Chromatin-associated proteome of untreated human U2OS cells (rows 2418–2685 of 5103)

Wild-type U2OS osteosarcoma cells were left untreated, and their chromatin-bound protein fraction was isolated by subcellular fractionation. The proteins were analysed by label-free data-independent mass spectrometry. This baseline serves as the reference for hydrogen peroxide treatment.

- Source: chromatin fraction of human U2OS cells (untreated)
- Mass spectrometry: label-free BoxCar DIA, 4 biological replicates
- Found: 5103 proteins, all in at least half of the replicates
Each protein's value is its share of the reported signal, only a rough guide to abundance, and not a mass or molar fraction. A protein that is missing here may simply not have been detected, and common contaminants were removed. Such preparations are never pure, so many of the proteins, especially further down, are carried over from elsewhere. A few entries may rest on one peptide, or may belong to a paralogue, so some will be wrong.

Epsin-2 (EPN2): 28 ppm; Glutathione peroxidase 1 (GPX1): 28 ppm; CD70 antigen (CD70): 28 ppm; Coiled-coil domain-containing protein 102A (CCDC102A): 28 ppm; Nucleus accumbens-associated protein 1 (NACC1): 28 ppm; Tricarboxylate transport protein, mitochondrial (SLC25A1): 28 ppm; Phosphatidylserine lipase ABHD16A (ABHD16A): 28 ppm, detected in 3 of 4; Stearoyl-CoA desaturase (SCD): 28 ppm; Nucleolar protein 4-like (NOL4L): 28 ppm; Zinc finger protein 800 (ZNF800): 28 ppm; Phosphatidylinositol-3,5-bisphosphate 3-phosphatase MTMR2 (MTMR2): 28 ppm; Galectin-3-binding protein (LGALS3BP): 28 ppm; EZH inhibitory protein (EZHIP): 28 ppm; Mediator of RNA polymerase II transcription subunit 4 (MED4): 28 ppm; Serine/threonine-protein kinase N2 (PKN2): 28 ppm; Pyrroline-5-carboxylate reductase 2 (PYCR2): 28 ppm; Nucleoside diphosphate kinase B (NME2): 28 ppm.
Anthrax toxin receptor 1 (ANTXR1): 28 ppm; Sideroflexin-3 (SFXN3): 28 ppm; Exocyst complex component 6B (EXOC6B): 28 ppm; Kinetochore-associated protein NSL1 homolog (NSL1): 28 ppm; Lethal(3)malignant brain tumor-like protein 3 (L3MBTL3): 28 ppm; Ribonucleoside-diphosphate reductase subunit M2 (RRM2): 28 ppm; Laminin subunit beta-3 (LAMB3): 28 ppm; Electron transfer flavoprotein subunit alpha, mitochondrial (ETFA): 28 ppm; Cytohesin-3 (CYTH3): 28 ppm; Syntaxin-binding protein 1 (STXBP1): 28 ppm; Protein O-glucosyltransferase 1 (POGLUT1): 28 ppm; Annexin A1 (ANXA1): 28 ppm; Denticleless protein homolog (DTL): 28 ppm; Protection of telomeres protein 1 (POT1): 28 ppm; Protein IWS1 homolog (IWS1): 28 ppm; SIN3-HDAC complex-associated factor (SINHCAF): 28 ppm; Flagellum-associated coiled-coil domain-containing protein 1 (FLACC1): 28 ppm.
Ubiquitin domain-containing protein 1 (UBTD1): 28 ppm; PAT complex subunit CCDC47 (CCDC47): 28 ppm; Histone-lysine N-methyltransferase 2D (KMT2D): 28 ppm; RNA-binding protein 28 (RBM28): 28 ppm; ATP synthase peripheral stalk subunit b, mitochondrial (ATP5PB): 27 ppm; Hypoxia up-regulated protein 1 (HYOU1): 27 ppm; Zinc finger protein 567 (ZNF567): 27 ppm, detected in 3 of 4; BRCA1-associated RING domain protein 1 (BARD1): 27 ppm; Epsin-1 (EPN1): 27 ppm; POZ-, AT hook-, and zinc finger-containing protein 1 (PATZ1): 27 ppm; Ubiquitin carboxyl-terminal hydrolase isozyme L5 (UCHL5): 27 ppm; MPN domain-containing protein (MPND): 27 ppm; Probable rRNA-processing protein EBP2 (EBNA1BP2): 27 ppm; 26S proteasome non-ATPase regulatory subunit 13 (PSMD13): 27 ppm; DNA-directed RNA polymerase III subunit RPC3 (POLR3C): 27 ppm; 5'-nucleotidase domain-containing protein 3 (NT5DC3): 27 ppm; Centromere protein U (CENPU): 27 ppm.
ADP-ribosylation factor GTPase-activating protein 2 (ARFGAP2): 27 ppm; GPI-anchor transamidase component PIGT (PIGT): 27 ppm; Adenylate kinase 2, mitochondrial (AK2): 27 ppm; Supervillin (SVIL): 27 ppm; Septin-4 (SEPTIN4/SEPTIN7): 27 ppm; Actin-related protein 3C (ACTR3C/ACTR3B): 27 ppm; ADP-ribosylhydrolase ARH3 (ADPRS): 27 ppm, detected in 2 of 4; Pre-mRNA cleavage complex 2 protein Pcf11 (PCF11): 27 ppm; BTB/POZ domain-containing protein KCTD14 (KCTD14): 27 ppm; ATP synthase F(0) complex subunit j, mitochondrial (ATP5MJ): 27 ppm; Plexin-B2 (PLXNB2): 27 ppm; 26S proteasome non-ATPase regulatory subunit 8 (PSMD8): 27 ppm; Alpha-1,3-mannosyl-glycoprotein 2-beta-N-acetylglucosaminyltransferase (MGAT1): 27 ppm; Zinc finger and SCAN domain-containing protein 25 (ZSCAN25): 27 ppm; DnaJ homolog subfamily B member 12 (DNAJB12): 27 ppm; Mitochondrial import inner membrane translocase subunit TIM50 (TIMM50): 27 ppm; STING ER exit protein (STEEP1): 27 ppm.
RNA-binding motif, single-stranded-interacting protein 3 (RBMS3): 27 ppm; Metalloproteinase inhibitor 1 (TIMP1): 27 ppm; SPATS2-like protein (SPATS2L): 27 ppm; Stromal cell-derived factor 2 (SDF2): 27 ppm; Large ribosomal subunit protein mL43 (MRPL43): 27 ppm; 3-hydroxyisobutyryl-CoA hydrolase, mitochondrial (HIBCH): 27 ppm; WD repeat-containing protein 55 (WDR55): 27 ppm; Protein PRRC2C (PRRC2C): 27 ppm; Dual specificity protein kinase CLK1 (CLK1): 27 ppm; Endonuclease III-like protein 1 (NTHL1): 27 ppm; Mediator of RNA polymerase II transcription subunit 21 (MED21): 27 ppm; Muscleblind-like protein 1 (MBNL1): 27 ppm; Heat shock protein 105 kDa (HSPH1): 27 ppm; RNA polymerase II elongation factor ELL (ELL): 27 ppm; Peroxiredoxin-5, mitochondrial (PRDX5): 27 ppm; PR domain zinc finger protein 2 (PRDM2): 27 ppm; Small integral membrane protein 20 (SMIM20): 26 ppm.
Mitochondrial carrier homolog 2 (MTCH2): 26 ppm; Protein arginine N-methyltransferase 5 (PRMT5): 26 ppm; Ribonucleoside-diphosphate reductase large subunit (RRM1): 26 ppm; Anaphase-promoting complex subunit 10 (ANAPC10): 26 ppm; Plasminogen receptor (KT) (PLGRKT): 26 ppm, detected in 3 of 4; Structural maintenance of chromosomes protein 1B (SMC1B): 26 ppm, detected in 3 of 4; Sorcin (SRI): 26 ppm; TAF5-like RNA polymerase II p300/CBP-associated factor-associated factor 65 kDa subunit 5L (TAF5L): 26 ppm; Proteasome subunit beta type-6 (PSMB6): 26 ppm; Zinc finger protein 550 (ZNF550): 26 ppm, detected in 3 of 4; E3 UFM1-protein ligase 1 (UFL1): 26 ppm; Protein MCM10 homolog (MCM10): 26 ppm; Zinc finger protein 22 (ZNF22): 26 ppm; Inactive tyrosine-protein kinase 7 (PTK7): 26 ppm; PHD finger protein 19 (PHF19): 26 ppm; DNA-directed RNA polymerase III subunit RPC6 (POLR3F): 26 ppm; Protein lin-7 homolog C (LIN7C): 26 ppm.
DnaJ homolog subfamily C member 16 (DNAJC16): 26 ppm; Tubulin polyglutamylase TTLL13 (TTLL13): 26 ppm, detected in 3 of 4; Probable cysteine--tRNA ligase, mitochondrial (CARS2): 26 ppm; Beta-1,3-glucosyltransferase (B3GLCT): 26 ppm; 26S proteasome non-ATPase regulatory subunit 2 (PSMD2): 26 ppm; Large ribosomal subunit protein bL21m (MRPL21): 26 ppm; Large ribosomal subunit protein mL44 (MRPL44): 26 ppm; Mothers against decapentaplegic homolog 2 (SMAD2): 26 ppm; Dual specificity protein kinase CLK3 (CLK3): 26 ppm; Lymphokine-activated killer T-cell-originated protein kinase (PBK): 26 ppm; 2-oxoglutarate dehydrogenase-like, mitochondrial (OGDHL): 26 ppm; DNA ligase 1 (LIG1): 26 ppm; Nuclear pore complex protein Nup50 (NUP50): 26 ppm; Acireductone dioxygenase (ADI1): 26 ppm; Actin-related protein 6 (ACTR6): 26 ppm; F-box only protein 28 (FBXO28): 26 ppm; Elongator complex protein 3 (ELP3): 26 ppm.
Calcineurin-binding protein cabin-1 (CABIN1): 26 ppm; Methyl-CpG-binding domain protein 3 (MBD3): 26 ppm; FAST kinase domain-containing protein 5, mitochondrial (FASTKD5): 26 ppm; Acyl-CoA 6-desaturase (FADS2): 26 ppm; E3 ubiquitin-protein ligase ZNF598 (ZNF598): 26 ppm; Protein ENL (MLLT1): 25 ppm; Integrator complex subunit 6-like (INTS6L/INTS6): 25 ppm; Proteasome subunit alpha type-5 (PSMA5): 25 ppm; BAG family molecular chaperone regulator 4 (BAG4): 25 ppm; Long-chain fatty acid transport protein 4 (SLC27A4): 25 ppm; ATP-dependent zinc metalloprotease YME1L1 (YME1L1): 25 ppm; SMC5-SMC6 complex localization factor protein 1 (SLF1): 25 ppm; Inosine-5'-monophosphate dehydrogenase 2 (IMPDH2): 25 ppm; Claspin (CLSPN): 25 ppm; RNA-binding protein 42 (RBM42): 25 ppm; E3 ubiquitin-protein ligase SMURF1 (SMURF1): 25 ppm; Protein Dr1 (DR1): 25 ppm.
Membrane-bound acylglycerophosphatidylinositol O-acyltransferase MBOAT7 (MBOAT7): 25 ppm; Zinc phosphodiesterase ELAC protein 2 (ELAC2): 25 ppm; Ankyrin repeat domain-containing protein 11 (ANKRD11): 25 ppm; Programmed cell death protein 6 (PDCD6): 25 ppm; Rho GTPase-activating protein 10 (ARHGAP10): 25 ppm; Inositol-trisphosphate 3-kinase A (ITPKA): 25 ppm; Focal adhesion kinase 1 (PTK2): 25 ppm; Zinc finger protein 516 (ZNF516): 25 ppm; Ufm1-specific protease 2 (UFSP2): 25 ppm; U1 small nuclear ribonucleoprotein C (SNRPC): 25 ppm; Ras-related protein Rab-10 (RAB10): 25 ppm; Arf-GAP with SH3 domain, ANK repeat and PH domain-containing protein 1 (ASAP1): 25 ppm; Tripartite motif-containing protein 26 (TRIM26): 25 ppm; Serine/threonine-protein kinase VRK2 (VRK2): 25 ppm; Non-histone chromosomal protein HMG-17 (HMGN2): 25 ppm; Mitochondrial import inner membrane translocase subunit Tim21 (TIMM21): 25 ppm; Transgelin (TAGLN): 25 ppm.
UDP-glucose:glycoprotein glucosyltransferase 2 (UGGT2/UGGT1): 25 ppm; Peptidyl-prolyl cis-trans isomerase FKBP3 (FKBP3): 25 ppm; Inactive tyrosine-protein kinase PEAK1 (PEAK1): 25 ppm; Serine protease FAM111B (FAM111B): 25 ppm; Sideroflexin-1 (SFXN1): 25 ppm; Serine protease HTRA2, mitochondrial (HTRA2): 25 ppm; RNA-binding protein 34 (RBM34): 25 ppm; Malignant T-cell-amplified sequence 1 (MCTS1): 25 ppm; Mitochondrial dicarboxylate carrier (SLC25A10): 25 ppm; Trafficking kinesin-binding protein 1 (TRAK1): 25 ppm; Coatomer subunit delta (ARCN1): 25 ppm; LIM/homeobox protein Lhx2 (LHX2/LHX9): 25 ppm; Glycogen synthase kinase-3 alpha (GSK3A/GSK3B): 25 ppm; Nuclear receptor-binding protein (NRBP1): 25 ppm; Transcription intermediary factor 1-alpha (TRIM24): 24 ppm; Zinc finger protein 654 (ZNF654): 24 ppm; Galectin-8 (LGALS8): 24 ppm.
Peptidyl-prolyl cis-trans isomerase C (PPIC): 24 ppm; Mitochondrial import receptor subunit TOM34 (TOMM34): 24 ppm; p21-activated protein kinase-interacting protein 1 (PAK1IP1): 24 ppm; Liprin-beta-1 (PPFIBP1): 24 ppm; G patch domain-containing protein 11 (GPATCH11): 24 ppm; Ribonuclease P/MRP protein subunit POP5 (POP5): 24 ppm; Superoxide dismutase [Mn], mitochondrial (SOD2): 24 ppm; DNA mismatch repair protein Mlh1 (MLH1): 24 ppm; CTTNBP2 N-terminal-like protein (CTTNBP2NL): 24 ppm; Protein LYRIC (MTDH): 24 ppm; Glia maturation factor beta (GMFB): 24 ppm; Oxysterol-binding protein-related protein 9 (OSBPL9): 24 ppm; Zinc finger protein basonuclin-2 (BNC2): 24 ppm; Cell surface glycoprotein MUC18 (MCAM): 24 ppm; Carboxypeptidase A4 (CPA4): 24 ppm; Collagen alpha-1(XVI) chain (COL16A1): 24 ppm; SLIT-ROBO Rho GTPase-activating protein 2 (SRGAP2): 24 ppm.
RANBP2-like and GRIP domain-containing protein 5/6 (RGPD5): 24 ppm; Homer protein homolog 3 (HOMER3): 24 ppm; Myosin-11 (MYH11): 24 ppm, detected in 3 of 4; Ubiquitin-conjugating enzyme E2 L3 (UBE2L3): 24 ppm; AF4/FMR2 family member 4 (AFF4): 24 ppm; Vesicle transport through interaction with t-SNAREs homolog 1B (VTI1B): 24 ppm; Protein ELFN1 (ELFN1): 24 ppm; Small ribosomal subunit protein eS19 (RPS19): 24 ppm; Serine/threonine-protein kinase MRCK alpha (CDC42BPA/CDC42BPB): 24 ppm; Serine/threonine-protein kinase tousled-like 2 (TLK2): 24 ppm; MICOS complex subunit MIC19 (CHCHD3): 24 ppm; Apoptosis regulator BAX (BAX): 24 ppm; Coiled-coil domain-containing protein 9 (CCDC9): 24 ppm; EH domain-containing protein 2 (EHD2): 24 ppm; Cytochrome b-c1 complex subunit 8 (UQCRQ): 24 ppm; SAC3 domain-containing protein 1 (SAC3D1): 24 ppm; TNF receptor-associated factor 2 (TRAF2): 24 ppm.
ADP-ribosylation factor GTPase-activating protein 1 (ARFGAP1): 24 ppm; Elongin-A (ELOA): 24 ppm; Aldehyde dehydrogenase, mitochondrial (ALDH2): 24 ppm; Cyclin-L1 (CCNL1): 24 ppm; Mitochondrial import receptor subunit TOM20 homolog (TOMM20): 24 ppm, detected in 2 of 4; Mitochondrial glutamate carrier 1 (SLC25A22): 24 ppm; Lipid scramblase CLPTM1L (CLPTM1L): 24 ppm; Syntaxin-binding protein 3 (STXBP3): 24 ppm; Integrin alpha-V (ITGAV): 24 ppm; Cyclic AMP-responsive element-binding protein 1 (CREB1): 24 ppm; TATA box-binding protein-associated factor RNA polymerase I subunit B (TAF1B): 24 ppm; ATP synthase F(0) complex subunit a (MT-ATP6): 24 ppm; KAT8 regulatory NSL complex subunit 2 (KANSL2): 24 ppm; Protein THEM6 (THEM6): 24 ppm; Tripartite motif-containing protein 49C (TRIM49C): 24 ppm; NADH dehydrogenase [ubiquinone] 1 beta subcomplex subunit 3 (NDUFB3): 23 ppm; CLIP-associating protein 2 (CLASP2): 23 ppm.
ADP-ribosylation factor-like protein 6-interacting protein 6 (ARL6IP6): 23 ppm; Cytospin-B (SPECC1): 23 ppm; AH receptor-interacting protein (AIP): 23 ppm; Inositol polyphosphate 5-phosphatase K (INPP5K): 23 ppm; Disintegrin and metalloproteinase domain-containing protein 10 (ADAM10): 23 ppm; Aurora kinase C (AURKC): 23 ppm; Fanconi anemia group I protein (FANCI): 23 ppm; V-type proton ATPase subunit E 1 (ATP6V1E1): 23 ppm; Elongation factor Ts, mitochondrial (TSFM): 23 ppm; General transcription factor IIF subunit 1 (GTF2F1): 23 ppm; CXXC-type zinc finger protein 1 (CXXC1): 23 ppm; C-type mannose receptor 2 (MRC2): 23 ppm; S-adenosylhomocysteine hydrolase-like protein 1 (AHCYL1): 23 ppm; Calcium uptake protein 1, mitochondrial (MICU1): 23 ppm; Tapasin (TAPBP): 23 ppm; Ubiquitin carboxyl-terminal hydrolase 19 (USP19): 23 ppm; Dihydrolipoyl dehydrogenase, mitochondrial (DLD): 23 ppm.
Zinc finger protein 280D (ZNF280D/ZNF280B/ZNF280C): 23 ppm; Cyclin-T1 (CCNT1): 23 ppm; Peroxidasin homolog (PXDN): 23 ppm; Golgin subfamily A member 7 (GOLGA7): 23 ppm; Putative phospholipase B-like 2 (PLBD2): 23 ppm; Signal peptide peptidase (HM13): 23 ppm; Methylosome subunit pICln (CLNS1A): 23 ppm; Calpain-5 (CAPN5): 23 ppm; Tumor necrosis factor alpha-induced protein 8-like protein 3 (TNFAIP8L3): 23 ppm, detected in 3 of 4; Sodium/calcium exchanger 3 (SLC8A3): 23 ppm; Coronin-2B (CORO2B): 23 ppm; C-type lectin domain family 11 member A (CLEC11A): 23 ppm; Dynactin subunit 4 (DCTN4): 23 ppm; Lysine-specific demethylase 6A (KDM6A): 23 ppm; Stromal membrane-associated protein 1 (SMAP1): 23 ppm; Ras-related protein Rab-22A (RAB22A): 23 ppm; Myeloid-derived growth factor (MYDGF): 23 ppm.
Proteasomal ubiquitin receptor ADRM1 (ADRM1): 23 ppm; Twinfilin-2 (TWF2): 23 ppm; Ras-related protein Rap-2b (RAP2B): 23 ppm; Thioredoxin-related transmembrane protein 2 (TMX2): 23 ppm; Nuclear respiratory factor 1 (NRF1): 23 ppm; WD repeat-containing protein 26 (WDR26): 23 ppm; 5'-AMP-activated protein kinase catalytic subunit alpha-1 (PRKAA1): 23 ppm; Leucine-rich repeat protein 1 (LRR1): 23 ppm; Aldehyde dehydrogenase X, mitochondrial (ALDH1B1): 23 ppm; Pre-mRNA-splicing factor CWC25 homolog (CWC25): 23 ppm; GPI-anchor transamidase component GPAA1 (GPAA1): 23 ppm, detected in 3 of 4; Centrosomal protein of 131 kDa (CEP131): 23 ppm; Trafficking protein particle complex subunit 3 (TRAPPC3): 23 ppm.